Title: N-acetyl-alpha-D-glucosaminyl L-malate deacetylase 1 (bshB1) in Bacillus subtilis [P42981]

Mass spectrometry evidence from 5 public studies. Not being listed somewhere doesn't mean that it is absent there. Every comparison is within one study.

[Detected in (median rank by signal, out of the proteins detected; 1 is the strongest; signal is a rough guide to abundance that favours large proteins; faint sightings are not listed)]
* cultured cells  rank 880 of 1700 (3 studies, 720 to 1100)
* spores and germinating cells  rank 900 of 1500 (1 study)
* pellicle biofilm  rank 1600 of 2500 (1 study)